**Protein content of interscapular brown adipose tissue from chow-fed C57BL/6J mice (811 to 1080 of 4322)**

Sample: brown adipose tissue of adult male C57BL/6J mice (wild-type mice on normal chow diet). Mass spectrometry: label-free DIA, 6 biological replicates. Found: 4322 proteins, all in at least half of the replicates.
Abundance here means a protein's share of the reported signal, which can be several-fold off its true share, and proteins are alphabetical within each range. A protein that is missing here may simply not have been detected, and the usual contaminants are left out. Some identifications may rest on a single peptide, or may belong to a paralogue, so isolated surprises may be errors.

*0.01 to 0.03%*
ATP-binding cassette sub-family D member 3 (Abcd3) [P55096]
Putative protein-lysine deacylase ABHD14B (Abhd14b) [Q8VCR7]
3-ketoacyl-CoA thiolase A, peroxisomal (Acaa1a) [Q921H8]
Adenylosuccinate lyase (Adsl) [P54822]
Adenylosuccinate synthetase isozyme 1 (Adss1) [P28650]
1-acyl-sn-glycerol-3-phosphate acyltransferase alpha (Agpat1) [O35083]
A-kinase anchor protein 1, mitochondrial (Akap1) [O08715]
Aldehyde dehydrogenase family 16 member A1 (Aldh16a1) [Q571I9]
Aldehyde dehydrogenase, cytosolic 1 (Aldh1a7) [O35945]
Annexin A3 (Anxa3) [O35639]
Annexin A4 (Anxa4) [P97429]
AP-2 complex subunit beta (Ap2b1) [Q9DBG3]
AP-2 complex subunit sigma (Ap2s1) [P62743]
Methylthioribulose-1-phosphate dehydratase (Apip) [Q9WVQ5]
Beta-2-glycoprotein 1 (Apoh) [Q01339]
Armadillo repeat-containing protein 1 (Armc1) [Q9D7A8]
Asporin (Aspn) [Q99MQ4]
Bifunctional purine biosynthesis protein ATIC (Atic) [Q9CWJ9]
V-type proton ATPase subunit E 1 (Atp6v1e1) [P50518]
Ataxin-2 (Atxn2) [O70305]
Calpain-8 (Capn8) [Q91VA3]
CMRF35-like molecule 9 (Cd300lg) [Q1ERP8]
Cell division control protein 42 homolog (Cdc42) [P60766]
Centromere protein V (Cenpv) [Q9CXS4]
Complement factor D (Cfd) [P03953]
Coiled-coil-helix-coiled-coil-helix domain-containing protein 2 (Chchd2) [Q9D1L0]
Cholinephosphotransferase 1 (Chpt1) [Q8C025]
CDGSH iron-sulfur domain-containing protein 3, mitochondrial (Cisd3) [B1AR13]
COX assembly mitochondrial protein homolog (Cmc1) [Q9CPZ8]
UMP-CMP kinase 2, mitochondrial (Cmpk2) [Q3U5Q7]
CCHC-type zinc finger nucleic acid binding protein (Cnbp) [P53996]
Catechol O-methyltransferase domain-containing protein 1 (Comtd1) [Q8BIG7]
Coatomer subunit alpha (Copa) [Q8CIE6]
Cytochrome c oxidase subunit 7A2-like, mitochondrial (Cox7a2l) [Q61387]
Dehydrogenase/reductase SDR family member 1 (Dhrs1) [Q99L04]
ATP-dependent RNA helicase DHX15 (Dhx15) [O35286]
Eukaryotic translation initiation factor 3 subunit C (Eif3c) [Q8R1B4]
ELAV-like protein 1 (Elavl1) [P70372]
S-formylglutathione hydrolase (Esd) [Q9R0P3]
Extended synaptotagmin-1 (Esyt1) [Q3U7R1]
Eukaryotic peptide chain release factor subunit 1 (Etf1) [Q8BWY3]
Fibrinogen gamma chain (Fgg) [Q8VCM7]
Four and a half LIM domains protein 3 (Fhl3) [Q9R059]
Peptidyl-prolyl cis-trans isomerase FKBP4 (Fkbp4) [P30416]
FUN14 domain-containing protein 2 (Fundc2) [Q9D6K8]
Elongation factor G, mitochondrial (Gfm1) [Q8K0D5]
GMP synthase [glutamine-hydrolyzing] (Gmps) [Q3THK7]
Guanine nucleotide-binding protein G(i) subunit alpha-2 (Gnai2) [P08752]
Guanine nucleotide-binding protein G(o) subunit alpha (Gnao1) [P18872]
Glycerol-3-phosphate dehydrogenase 1-like protein (Gpd1l) [Q3ULJ0]
Glutathione peroxidase 3 (Gpx3) [P46412]
Glutathione reductase, mitochondrial (Gsr) [P47791]
H-2 class I histocompatibility antigen, D-B alpha chain (H2-D1) [P01899]
GDH/6PGL endoplasmic bifunctional protein (H6pd) [Q8CFX1]
Very-long-chain (3R)-3-hydroxyacyl-CoA dehydratase 2 (Hacd2) [Q9D3B1]
Histidine--tRNA ligase, cytoplasmic (Hars1) [Q61035]
Heterogeneous nuclear ribonucleoprotein D0 (Hnrnpd) [Q60668]
Heterogeneous nuclear ribonucleoprotein L (Hnrnpl) [Q8R081]
Heterogeneous nuclear ribonucleoprotein U (Hnrnpu) [Q8VEK3]
Insulin-degrading enzyme (Ide) [Q9JHR7]
Ras GTPase-activating-like protein IQGAP1 (Iqgap1) [Q9JKF1]
Importin subunit beta-1 (Kpnb1) [P70168]
LIM and SH3 domain protein 1 (Lasp1) [Q61792]
Galectin-12 (Lgals12) [Q91VD1]
Protein ERGIC-53 (Lman1) [Q9D0F3]
Leucine-rich repeat-containing protein 59 (Lrrc59) [Q922Q8]
Methionine adenosyltransferase 2 subunit beta (Mat2b) [Q99LB6]
Malonyl-CoA-acyl carrier protein transacylase, mitochondrial (Mcat) [Q8R3F5]
3-mercaptopyruvate sulfurtransferase (Mpst) [Q99J99]
Large ribosomal subunit protein mL37 (Mrpl37) [Q921S7]
Large ribosomal subunit protein mL39 (Mrpl39) [Q9JKF7]
Small ribosomal subunit protein mS22 (Mrps22) [Q9CXW2]
S-methyl-5'-thioadenosine phosphorylase (Mtap) [Q9CQ65]
Major vault protein (Mvp) [Q9EQK5]
NADH dehydrogenase [ubiquinone] 1 alpha subcomplex assembly factor 3 (Ndufaf3) [Q9JKL4]
NADH dehydrogenase [ubiquinone] 1 beta subcomplex subunit 7 (Ndufb7) [Q9CR61]
Ubiquitin-like protein NEDD8 (Nedd8) [P29595]
Nicotinamide/nicotinic acid mononucleotide adenylyltransferase 3 (Nmnat3) [Q99JR6]
Nucleobindin-1 (Nucb1) [Q02819]
ADP-sugar pyrophosphatase (Nudt5) [Q9JKX6]
Ubiquitin thioesterase OTUB1 (Otub1) [Q7TQI3]
Serine/threonine-protein kinase PAK 3 (Pak3) [Q61036]
Poly(rC)-binding protein 2 (Pcbp2) [Q61990]
PDZ and LIM domain protein 7 (Pdlim7) [Q3TJD7]
D-3-phosphoglycerate dehydrogenase (Phgdh) [Q61753]
Pyridoxal phosphate homeostasis protein (Plpbp) [Q9Z2Y8]
Mitochondrial-processing peptidase subunit alpha (Pmpca) [Q9DC61]
Mitochondrial-processing peptidase subunit beta (Pmpcb) [Q9CXT8]
Polymerase delta-interacting protein 2 (Poldip2) [Q91VA6]
Protein phosphatase 1A (Ppm1a) [P49443]
Proteasome subunit alpha type-3 (Psma3) [O70435]
26S proteasome regulatory subunit 7 (Psmc2) [P46471]
26S proteasome regulatory subunit 6A (Psmc3) [O88685]
26S proteasome non-ATPase regulatory subunit 13 (Psmd13) [Q9WVJ2]
26S proteasome non-ATPase regulatory subunit 14 (Psmd14) [O35593]
Proteasome activator complex subunit 2 (Psme2) [P97372]
Prostaglandin E synthase 3 (Ptges3) [Q9R0Q7]
Parathymosin (Ptms) [Q9D0J8]
Ras-related protein Rab-21 (Rab21) [P35282]
Ras-related protein Rab-35 (Rab35) [Q6PHN9]
Ras-related protein Rab-5A (Rab5a) [Q9CQD1]
Mitochondrial Rho GTPase 2 (Rhot2) [Q8JZN7]
Large ribosomal subunit protein uL22 (Rpl17) [Q9CPR4]
Large ribosomal subunit protein eL21 (Rpl21) [O09167]
Large ribosomal subunit protein uL29 (Rpl35) [Q6ZWV7]
Large ribosomal subunit protein uL4 (Rpl4) [Q9D8E6]
Small ribosomal subunit protein uS5 (Rps2) [P25444]
Small ribosomal subunit protein uS10 (Rps20) [P60867]
Small ribosomal subunit protein eS24 (Rps24) [P62849]
Small ribosomal subunit protein eS27 (Rps27) [Q6ZWU9]
Ras suppressor protein 1 (Rsu1) [Q01730]
RNA-splicing ligase RtcB homolog (Rtcb) [Q99LF4]
Reticulon-4 (Rtn4) [Q99P72]
Protein S100-A13 (S100a13) [P97352]
Deoxynucleoside triphosphate triphosphohydrolase SAMHD1 (Samhd1) [Q60710]
Protein transport protein Sec31A (Sec31a) [Q3UPL0]
Septin-7 (Septin7) [O55131]
Serpin B6 (Serpinb6) [Q60854]
Adapter Sh3bgrl (Sh3bgrl) [Q9JJU8]
SH3 domain-binding glutamic acid-rich-like protein 3 (Sh3bgrl3) [Q91VW3]
Gamma-synuclein (Sncg) [Q9Z0F7]
Surfeit locus protein 4 (Surf4) [Q64310]
Heterogeneous nuclear ribonucleoprotein Q (Syncrip) [Q7TMK9]
Mitochondrial import inner membrane translocase subunit Tim21 (Timm21) [Q8CCM6]
Mitochondrial import inner membrane translocase subunit Tim23 (Timm23) [Q9WTQ8]
Mitochondrial import inner membrane translocase subunit Tim8 A (Timm8a1) [Q9WVA2]
Transmembrane protein 126A (Tmem126a) [Q9D8Y1]
Transmembrane protein 43 (Tmem43) [Q9DBS1]
Mitochondrial import receptor subunit TOM22 homolog (Tomm22) [Q9CPQ3]
Tripartite motif-containing protein 72 (Trim72) [Q1XH17]
Elongation factor Ts, mitochondrial (Tsfm) [Q9CZR8]
Tubulin alpha-4A chain (Tuba4a) [P68368]
Thioredoxin domain-containing protein 12 (Txndc12) [Q9CQU0]
Thioredoxin reductase 1, cytoplasmic (Txnrd1) [Q9JMH6]
Intermembrane lipid transfer protein VPS13C (Vps13c) [Q8BX70]
Vacuolar protein sorting-associated protein 35 (Vps35) [Q9EQH3]

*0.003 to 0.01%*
Beta-centractin (Actr1b) [Q8R5C5]
Gamma-adducin (Add3) [Q9QYB5]
Afadin (Afdn) [Q9QZQ1]
Activator of 90 kDa heat shock protein ATPase homolog 1 (Ahsa1) [Q8BK64]
Alpha-2-HS-glycoprotein (Ahsg) [P29699]
Annexin A7 (Anxa7) [Q07076]
ADP-ribosylation factor 4 (Arf4) [P61750]
Actin-related protein 2/3 complex subunit 2 (Arpc2) [Q9CVB6]
Aspartoacylase (Aspa) [Q8R3P0]
Aspartyl/asparaginyl beta-hydroxylase (Asph) [Q8BSY0]
V-type proton ATPase subunit B, brain isoform (Atp6v1b2) [P62814]
Barrier-to-autointegration factor (Banf1) [O54962]
Transcription factor BTF3 homolog 4 (Btf3l4) [Q9CQH7]
Cullin-associated NEDD8-dissociated protein 1 (Cand1) [Q6ZQ38]
Mitochondrial potassium channel (Ccdc51) [Q3URS9]
T-complex protein 1 subunit epsilon (Cct5) [P80316]
Carboxylesterase 1F (Ces1f) [Q91WU0]
Cytochrome c oxidase assembly factor 7 (Coa7) [Q921H9]
Coatomer subunit beta' (Copb2) [O55029]
Coatomer subunit epsilon (Cope) [O89079]
Coactosin-like protein (Cotl1) [Q9CQI6]
Copine-1 (Cpne1) [Q8C166]
Dolichyl-diphosphooligosaccharide--protein glycosyltransferase 48 kDa subunit (Ddost) [O54734]
ATP-dependent RNA helicase DDX1 (Ddx1) [Q91VR5]
Dihydroorotate dehydrogenase (quinone), mitochondrial (Dhodh) [O35435]
Dual specificity protein phosphatase 3 (Dusp3) [Q9D7X3]
Cytoplasmic dynein 1 intermediate chain 2 (Dync1i2) [O88487]
Enoyl-CoA hydratase domain-containing protein 2, mitochondrial (Echdc2) [Q3TLP5]
Peroxisomal bifunctional enzyme (Ehhadh) [Q9DBM2]
Eukaryotic translation initiation factor 2 subunit 3, X-linked (Eif2s3x) [Q9Z0N1]
Eukaryotic translation initiation factor 3 subunit A (Eif3a) [P23116]
Eukaryotic translation initiation factor 3 subunit B (Eif3b) [Q8JZQ9]
Eukaryotic translation initiation factor 4E (Eif4e) [P63073]
Eukaryotic translation initiation factor 5 (Eif5) [P59325]
ER membrane protein complex subunit 8 (Emc8) [O70378]
Endonuclease G, mitochondrial (Endog) [O08600]
Band 4.1-like protein 3 (Epb41l3) [Q9WV92]
Erlin-2 (Erlin2) [Q8BFZ9]
Endoplasmic reticulum metallopeptidase 1 (Ermp1) [Q3UVK0]
Protein FAM136A (Fam136a) [Q9CR98]
Phenylalanine--tRNA ligase beta subunit (Farsb) [Q9WUA2]
Fermitin family homolog 2 (Fermt2) [Q8CIB5]
Fibronectin (Fn1) [P11276]
Trifunctional purine biosynthetic protein adenosine-3 (Gart) [Q64737]
Guanine deaminase (Gda) [Q9R111]
ATPase GET3 (Get3) [O54984]
GMP reductase 1 (Gmpr) [Q9DCZ1]
G-rich sequence factor 1 (Grsf1) [Q8C5Q4]
Glutathione synthetase (Gss) [P51855]
Vigilin (Hdlbp) [Q8VDJ3]
Heterogeneous nuclear ribonucleoprotein M (Hnrnpm) [Q9D0E1]
Heat shock 70 kDa protein 1B (Hspa1b/Hspa1a) [P17879]
Indolethylamine N-methyltransferase (Inmt) [P40936]
Importin-7 (Ipo7) [Q9EPL8]
Kinesin-1 heavy chain (Kif5b) [Q61768]
Endoribonuclease LACTB2 (Lactb2) [Q99KR3]
Lipid droplet-associated hydrolase (Ldah) [Q8BVA5]
Vesicular integral-membrane protein VIP36 (Lman2) [Q9DBH5]
Lamin-B2 (Lmnb2) [P21619]
Leucyl-cystinyl aminopeptidase (Lnpep) [Q8C129]
Lysophospholipid acyltransferase 5 (Lpcat3) [Q91V01]
Prolow-density lipoprotein receptor-related protein 1 (Lrp1) [Q91ZX7]
Leukotriene A-4 hydrolase (Lta4h) [P24527]
Cation-dependent mannose-6-phosphate receptor (M6pr) [P24668]
Amine oxidase [flavin-containing] A (Maoa) [Q64133]
Mitofusin-2 (Mfn2) [Q80U63]
MICOS complex subunit MIC13 (Micos13) [Q8R404]
Mitoguardin 2 (Miga2) [Q8BK03]
55 kDa erythrocyte membrane protein (Mpp1) [P70290]
Large ribosomal subunit protein uL18m (Mrpl18) [Q9CQL5]
Mitochondrial carrier homolog 1 (Mtch1) [Q791T5]
Myotilin (Myot) [Q9JIF9]
Nucleosome assembly protein 1-like 4 (Nap1l4) [Q78ZA7]
Alpha-soluble NSF attachment protein (Napa) [Q9DB05]
Nicotinate phosphoribosyltransferase (Naprt) [Q8CC86]
Asparagine--tRNA ligase, cytoplasmic (Nars1) [Q8BP47]
Nucleolin (Ncl) [P09405]
Complex I intermediate-associated protein 30, mitochondrial (Ndufaf1) [Q9CWX2]
Protein arginine methyltransferase NDUFAF7, mitochondrial (Ndufaf7) [Q9CWG8]
E3 ubiquitin-protein ligase NEDD4 (Nedd4) [P46935]
Cysteine desulfurase (Nfs1) [Q9Z1J3]
Deaminated glutathione amidase (Nit1) [Q8VDK1]
Vesicle-fusing ATPase (Nsf) [P46460]
NAD(P)H pyrophosphatase NUDT13, mitochondrial (Nudt13) [Q8JZU0]
Ornithine aminotransferase, mitochondrial (Oat) [P29758]
Obg-like ATPase 1 (Ola1) [Q9CZ30]
Bifunctional phosphoribosylaminoimidazole carboxylase/phosphoribosylaminoimidazole succinocarboxamide synthetase (Paics) [Q9DCL9]
[Pyruvate dehydrogenase (acetyl-transferring)] kinase isozyme 1, mitochondrial (Pdk1) [Q8BFP9]
ATP-dependent 6-phosphofructokinase, platelet type (Pfkp) [Q9WUA3]
Plasminogen (Plg) [P20918]
Plastin-3 (Pls3) [Q99K51]
Phosphomannomutase 2 (Pmm2) [Q9Z2M7]
Pyridoxine-5'-phosphate oxidase (Pnpo) [Q91XF0]
Phosphopantothenate--cysteine ligase (Ppcs) [Q8VDG5]
Protein phosphatase methylesterase 1 (Ppme1) [Q8BVQ5]
Protein phosphatase 1 regulatory subunit 7 (Ppp1r7) [Q3UM45]
Serine/threonine-protein phosphatase 2A 56 kDa regulatory subunit alpha isoform (Ppp2r5a) [Q6PD03]
Protein phosphatase 3 catalytic subunit alpha (Ppp3ca) [P63328]
cAMP-dependent protein kinase catalytic subunit alpha (Prkaca) [P05132]
Prolactin-8A9 (Prl8a9) [Q9CQ58]
Proteasome subunit alpha type-7 (Psma7) [Q9Z2U0]
Proteasome subunit beta type-1 (Psmb1) [O09061]
26S proteasome non-ATPase regulatory subunit 1 (Psmd1) [Q3TXS7]
26S proteasome non-ATPase regulatory subunit 11 (Psmd11) [Q8BG32]
26S proteasome non-ATPase regulatory subunit 2 (Psmd2) [Q8VDM4]
26S proteasome non-ATPase regulatory subunit 6 (Psmd6) [Q99JI4]
Ras-related protein Rab-5B (Rab5b) [P61021]
RNA-binding protein Raly (Raly) [Q64012]
Mitochondrial Rho GTPase 1 (Rhot1) [Q8BG51]
Ribosomal oxygenase 2 (Riox2) [Q8CD15]
Aminopeptidase B (Rnpep) [Q8VCT3]
Large ribosomal subunit protein uL2 (Rpl8) [P62918]
Small ribosomal subunit protein eS10 (Rps10) [P63325]
Ribosome-binding protein 1 (Rrbp1) [Q99PL5]
RuvB-like 2 (Ruvbl2) [Q9WTM5]
Ryanodine receptor 1 (Ryr1) [E9PZQ0]
Protein S100-A10 (S100a10) [P08207]
Vesicle-trafficking protein SEC22b (Sec22b) [O08547]
Selenide, water dikinase 2 (Sephs2) [P97364]
Septin-9 (Septin9) [Q80UG5]
Endophilin-B1 (Sh3glb1) [Q9JK48]
Staphylococcal nuclease domain-containing protein 1 (Snd1) [Q78PY7]
Translocon-associated protein subunit alpha (Ssr1) [Q9CY50]
Sulfite oxidase, mitochondrial (Suox) [Q8R086]
Threonine--tRNA ligase, mitochondrial (Tars2) [Q3UQ84]
Mitochondrial import inner membrane translocase subunit Tim10 (Timm10) [P62073]
Transmembrane protein 143 (Tmem143) [Q8VD26]
Lamina-associated polypeptide 2, isoforms beta/delta/epsilon/gamma (Tmpo) [Q61029]
Mitochondrial import receptor subunit TOM40B (Tomm40l) [Q9CZR3]
Thioredoxin, mitochondrial (Txn2) [P97493]
Thioredoxin-like protein 1 (Txnl1) [Q8CDN6]
Ubiquitin-conjugating enzyme E2 D3 (Ube2d3/Ube2d2/Ube2d2b) [P61079]
Ubiquitin-conjugating enzyme E2 L3 (Ube2l3) [P68037]
Vacuolar protein-sorting-associated protein 25 (Vps25) [Q9CQ80]